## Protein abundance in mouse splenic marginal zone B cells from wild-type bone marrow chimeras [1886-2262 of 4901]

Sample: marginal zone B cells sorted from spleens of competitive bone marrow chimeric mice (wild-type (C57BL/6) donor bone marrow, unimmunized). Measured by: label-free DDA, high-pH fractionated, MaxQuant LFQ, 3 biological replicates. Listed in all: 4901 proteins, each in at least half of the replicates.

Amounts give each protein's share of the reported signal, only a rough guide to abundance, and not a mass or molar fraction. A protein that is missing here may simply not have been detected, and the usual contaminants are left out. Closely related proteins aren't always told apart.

1886. Rrp1b — 51 ppm
1887. Pold2 — 50 ppm
1888. Stk38 — 50 ppm
1889. Cd81 — 50 ppm
1890. Dhrs7 — 50 ppm
1891. Lamp1 — 50 ppm
1892. Pak1ip1 — 50 ppm
1893. Fbxo22 — 50 ppm
1894. Dbt — 50 ppm
1895. Rnf2 — 50 ppm
1896. Pgrmc1 — 50 ppm
1897. Fam32a — 50 ppm
1898. Nt5c3a — 50 ppm
1899. Tp53rkb — 50 ppm
1900. Nup35 — 50 ppm
1901. Herc4 — 50 ppm
1902. Agk — 50 ppm
1903. Pou2f2 — 50 ppm
1904. Srp14 — 50 ppm
1905. Selenof — 50 ppm
1906. Prkdc — 50 ppm
1907. Jpt2 — 49 ppm
1908. Prrc2c — 49 ppm
1909. Mrpl15 — 49 ppm
1910. Gtpbp1 — 49 ppm
1911. Osbp — 49 ppm
1912. Tsfm — 49 ppm
1913. Dnmt1 — 49 ppm
1914. Pccb — 49 ppm
1915. Nelfa — 49 ppm
1916. Cd47 — 49 ppm
1917. Dnajb1 — 49 ppm
1918. Pde12 — 49 ppm
1919. Dimt1 — 49 ppm
1920. Ash2l — 49 ppm
1921. S100a13 — 49 ppm
1922. Chuk — 49 ppm
1923. Kif27 — 49 ppm
1924. Sms — 49 ppm
1925. Steep1 — 49 ppm
1926. Appl1 — 49 ppm
1927. Bax — 49 ppm
1928. Scfd1 — 49 ppm
1929. Ints3 — 49 ppm
1930. Dok3 — 49 ppm
1931. Skic8 — 49 ppm
1932. Atg3 — 49 ppm
1933. Ppp4r3a — 49 ppm
1934. Nol9 — 48 ppm
1935. Pgm3 — 48 ppm
1936. Cwc27 — 48 ppm
1937. Ppp6r3 — 48 ppm
1938. Scrn2 — 48 ppm
1939. Ppp3r1 — 48 ppm
1940. Arhgap9 — 48 ppm
1941. Acy1 — 48 ppm
1942. Krr1 — 48 ppm
1943. Brix1 — 48 ppm
1944. Arid1a — 48 ppm
1945. Lsg1 — 48 ppm
1946. Mta1 — 48 ppm
1947. Sec24c — 48 ppm
1948. Golgb1 — 48 ppm
1949. Prkag2 — 48 ppm
1950. Pnpt1 — 48 ppm
1951. Dera — 48 ppm
1952. Foxk1 — 48 ppm
1953. Gmpr2 — 48 ppm
1954. Ermp1 — 48 ppm
1955. Coro1c — 48 ppm
1956. Zmiz1 — 48 ppm
1957. Sp140 — 48 ppm
1958. Atg16l2 — 48 ppm
1959. Atxn2l — 48 ppm
1960. Tbl3 — 48 ppm
1961. Plekho2 — 48 ppm
1962. Tra2a — 47 ppm
1963. Psmf1 — 47 ppm
1964. Vps4a — 47 ppm
1965. Erg28 — 47 ppm, found in 2 of 3
1966. Vbp1 — 47 ppm
1967. Tars2 — 47 ppm
1968. Rcl1 — 47 ppm
1969. Pdlim1 — 47 ppm
1970. Aco1 — 47 ppm
1971. Morf4l1 — 47 ppm
1972. Pold1 — 47 ppm
1973. Epn1 — 47 ppm
1974. Cd1d1/Cd1d2 — 47 ppm
1975. Eef1e1 — 47 ppm
1976. Stxbp2 — 47 ppm
1977. Zyx — 47 ppm
1978. Brox — 47 ppm
1979. Nfkbie — 47 ppm
1980. Cd19 — 47 ppm
1981. Trappc3 — 47 ppm
1982. Snx30 — 47 ppm
1983. Sec23b — 47 ppm
1984. Cpox — 47 ppm
1985. Stim1 — 47 ppm
1986. Nip7 — 47 ppm
1987. Uap1l1 — 47 ppm
1988. Kdm2a — 47 ppm
1989. Tprkb — 46 ppm
1990. Gcn1 — 46 ppm
1991. Bccip — 46 ppm
1992. Xpnpep1 — 46 ppm
1993. Cnpy3 — 46 ppm
1994. Wdr55 — 46 ppm
1995. Ecm1 — 46 ppm
1996. Mideas — 46 ppm
1997. Ptpn11 — 46 ppm
1998. Strn3 — 46 ppm
1999. Babam2 — 46 ppm
2000. Rpp30 — 46 ppm
2001. Rasgrp2 — 46 ppm
2002. Tgtp1/Tgtp2 — 46 ppm
2003. Tmem11 — 46 ppm
2004. Pacs1 — 46 ppm
2005. Cnpy2 — 46 ppm
2006. Ptpn18 — 46 ppm
2007. Slc15a4 — 46 ppm
2008. Sugp1 — 46 ppm
2009. Thoc2 — 46 ppm
2010. Tpp2 — 46 ppm
2011. Rrp12 — 46 ppm
2012. Gmppa — 46 ppm
2013. Wdr18 — 46 ppm
2014. Atp13a1 — 46 ppm
2015. Mtpn — 46 ppm
2016. Smarcc1 — 46 ppm
2017. Dtd1 — 45 ppm
2018. Lancl1 — 45 ppm
2019. Psmd9 — 45 ppm
2020. Napg — 45 ppm
2021. Lap3 — 45 ppm
2022. Cul3 — 45 ppm
2023. Ppwd1 — 45 ppm
2024. Cab39 — 45 ppm
2025. Trmt5 — 45 ppm
2026. Mavs — 45 ppm
2027. Ppil4 — 45 ppm
2028. Dus3l — 45 ppm
2029. Kgd4 — 45 ppm
2030. Ppat — 45 ppm
2031. Itsn2 — 45 ppm
2032. Nit2 — 45 ppm
2033. Faf2 — 45 ppm
2034. Uvrag — 45 ppm
2035. Ttpal — 45 ppm
2036. Magt1 — 45 ppm
2037. Gfpt1 — 45 ppm
2038. C1d — 45 ppm, found in 2 of 3
2039. Setd2 — 45 ppm
2040. Rbm15 — 45 ppm
2041. Pgap1 — 45 ppm
2042. Rbm6 — 45 ppm
2043. Zc3h15 — 45 ppm
2044. Kif5b — 45 ppm
2045. Ociad1 — 45 ppm
2046. Aarsd1 — 45 ppm
2047. Fxr1 — 45 ppm
2048. Arhgef2 — 45 ppm
2049. Rtf1 — 44 ppm
2050. Hpf1 — 44 ppm
2051. Blk — 44 ppm
2052. Jpt1 — 44 ppm
2053. Mak16 — 44 ppm
2054. Ppig — 44 ppm
2055. Txndc12 — 44 ppm
2056. Xpo7 — 44 ppm
2057. Pik3c3 — 44 ppm
2058. Usp4 — 44 ppm
2059. Sh3bp1 — 44 ppm
2060. Pik3cg — 44 ppm
2061. Crtc2 — 44 ppm
2062. Nup85 — 44 ppm
2063. Inpp5f — 44 ppm
2064. Kdm5a — 44 ppm
2065. Ddx52 — 44 ppm
2066. Slmap — 44 ppm
2067. Kyat3 — 44 ppm
2068. Ddi2 — 44 ppm
2069. Necap2 — 44 ppm
2070. Cc2d1b — 44 ppm
2071. Nploc4 — 44 ppm
2072. Arap1 — 44 ppm
2073. Rwdd1 — 44 ppm
2074. Eps15l1 — 44 ppm
2075. Rragc — 44 ppm
2076. Rps6ka4 — 44 ppm
2077. Ogt — 44 ppm
2078. Pmpca — 44 ppm
2079. Lpcat1 — 44 ppm
2080. Cbx8 — 44 ppm
2081. Bysl — 44 ppm
2082. Scamp3 — 44 ppm
2083. Shmt1 — 44 ppm
2084. Vamp7 — 44 ppm
2085. Luc7l3 — 44 ppm
2086. Tuba1a — 44 ppm, found in 2 of 3
2087. Inpp5b — 44 ppm
2088. Mvp — 44 ppm
2089. Nudt2 — 44 ppm
2090. Rps6kb2 — 44 ppm
2091. Tmbim6 — 44 ppm
2092. Arrb1 — 43 ppm
2093. Nup37 — 43 ppm
2094. Bcl7b — 43 ppm
2095. Iars1 — 43 ppm
2096. Syap1 — 43 ppm
2097. Mrpl48 — 43 ppm
2098. Nfu1 — 43 ppm
2099. Papola — 43 ppm
2100. Washc5 — 43 ppm
2101. Mphosph6 — 43 ppm
2102. Alad — 43 ppm
2103. Ythdf2 — 43 ppm
2104. Dync1i2 — 43 ppm
2105. Rprd2 — 43 ppm
2106. Tes — 43 ppm
2107. Isyna1 — 43 ppm
2108. Ass1 — 43 ppm
2109. Hspa14 — 43 ppm
2110. Ufd1 — 43 ppm
2111. Ubap2l — 43 ppm
2112. Bnip1 — 43 ppm
2113. Tor3a — 43 ppm
2114. Actr1b — 43 ppm
2115. Ahcyl1 — 43 ppm
2116. Sars2 — 43 ppm
2117. Ube3a — 43 ppm
2118. Timm50 — 43 ppm
2119. Nrf1 — 42 ppm
2120. Dhcr7 — 42 ppm
2121. Aspscr1 — 42 ppm
2122. Pcif1 — 42 ppm
2123. Rbm5 — 42 ppm
2124. Polr2l — 42 ppm
2125. Dnajc5 — 42 ppm
2126. Rfx5 — 42 ppm
2127. Eif3d — 42 ppm
2128. Srp54 — 42 ppm
2129. Nelfb — 42 ppm
2130. Mrps22 — 42 ppm
2131. Rassf5 — 42 ppm
2132. Arhgap27 — 42 ppm
2133. Grap2 — 42 ppm
2134. Tbc1d10c — 42 ppm
2135. Pgam5 — 42 ppm
2136. Irf8 — 42 ppm
2137. Kpna4 — 42 ppm
2138. Imp4 — 42 ppm
2139. Plekha2 — 42 ppm
2140. Fn3krp — 42 ppm
2141. Iws1 — 42 ppm
2142. Card11 — 42 ppm
2143. Gnas — 42 ppm
2144. Slc4a1ap — 42 ppm
2145. Tlr9 — 42 ppm
2146. Suox — 42 ppm
2147. Lamtor1 — 42 ppm
2148. Sec61g — 42 ppm
2149. Rrs1 — 41 ppm
2150. Rrp7a — 41 ppm
2151. Gfus — 41 ppm
2152. Mrpl41 — 41 ppm
2153. Nucb1 — 41 ppm
2154. Rasal1 — 41 ppm
2155. Pdk3 — 41 ppm
2156. Psmg2 — 41 ppm
2157. Kat7 — 41 ppm
2158. Eif4g2 — 41 ppm
2159. Por — 41 ppm
2160. Cryzl1 — 41 ppm
2161. Myo18a — 41 ppm
2162. Rrp1 — 41 ppm
2163. Phf2 — 41 ppm
2164. Wtap — 41 ppm
2165. Oas1a — 41 ppm
2166. Nt5dc1 — 41 ppm
2167. Paf1 — 41 ppm
2168. Ppp4r2 — 41 ppm
2169. Rab8b — 41 ppm
2170. Mrpl49 — 41 ppm
2171. Flii — 41 ppm
2172. Atrx — 41 ppm
2173. Map2k2 — 41 ppm
2174. Atp6v0d1 — 41 ppm
2175. Dtymk — 41 ppm
2176. Pus1 — 41 ppm
2177. Lrch4 — 41 ppm
2178. Lman1 — 41 ppm
2179. Tfeb — 40 ppm
2180. Rpf2 — 40 ppm
2181. Gvin1 — 40 ppm
2182. Tsc22d4 — 40 ppm
2183. Prkaa1 — 40 ppm
2184. Lpcat2 — 40 ppm
2185. Ppp5c — 40 ppm
2186. Stard5 — 40 ppm
2187. Pelp1 — 40 ppm
2188. Cbl — 40 ppm
2189. Mrpl12 — 40 ppm
2190. Prkd2 — 40 ppm
2191. Nme3 — 40 ppm
2192. Ap3d1 — 40 ppm
2193. Wdr77 — 40 ppm
2194. Rap1a — 40 ppm
2195. Nup133 — 40 ppm
2196. Ada — 40 ppm
2197. Tubb2a — 40 ppm
2198. Mrpl37 — 40 ppm
2199. Selenot — 40 ppm
2200. Pabpc4 — 40 ppm
2201. Trmt6 — 40 ppm
2202. Pctp — 40 ppm
2203. Cmtm7 — 40 ppm
2204. Rbm26 — 40 ppm
2205. Tsr1 — 40 ppm
2206. Nubp2 — 40 ppm
2207. Ptprj — 40 ppm
2208. Parvg — 40 ppm
2209. Ccdc124 — 40 ppm
2210. Ddrgk1 — 40 ppm
2211. Dnajc13 — 40 ppm
2212. Arfip1 — 40 ppm
2213. Ythdc1 — 40 ppm
2214. Phf8 — 40 ppm
2215. Smpd4 — 40 ppm
2216. Rad50 — 40 ppm
2217. Fcrl5 — 40 ppm
2218. Btla — 40 ppm
2219. Tmx4 — 40 ppm
2220. Aldh16a1 — 40 ppm
2221. Pus7 — 40 ppm
2222. Wdr36 — 39 ppm
2223. Spin1 — 39 ppm
2224. Zbtb1 — 39 ppm
2225. Rbbp5 — 39 ppm
2226. Rpl22l1 — 39 ppm, found in 2 of 3
2227. Prkag1 — 39 ppm
2228. Ppp1r12a — 39 ppm
2229. Mbd1 — 39 ppm
2230. Pon2 — 39 ppm
2231. Bcl10 — 39 ppm
2232. Cdk5 — 39 ppm
2233. Nup214 — 39 ppm
2234. Ppm1b — 39 ppm
2235. Dnajc2 — 39 ppm
2236. Ndrg3 — 39 ppm
2237. Trex1 — 39 ppm
2238. Mccc1 — 39 ppm
2239. Timm44 — 39 ppm
2240. Ebf1/Ebf3 — 39 ppm
2241. Mettl1 — 39 ppm
2242. Ndufb1 — 39 ppm
2243. Thoc5 — 39 ppm
2244. Rab3gap1 — 39 ppm
2245. Ech1 — 39 ppm
2246. Mef2d — 39 ppm
2247. Xab2 — 39 ppm
2248. Psmg1 — 39 ppm
2249. Tbc1d1 — 39 ppm
2250. Utp4 — 39 ppm
2251. Eci2 — 39 ppm
2252. Cops7a — 39 ppm
2253. Ago1 — 39 ppm
2254. Ints1 — 39 ppm
2255. Gripap1 — 39 ppm
2256. Znf638 — 39 ppm
2257. Baz2b — 38 ppm
2258. Arf6 — 38 ppm
2259. Bag1 — 38 ppm
2260. Mettl16 — 38 ppm
2261. Aak1 — 38 ppm
2262. Rbbp6 — 38 ppm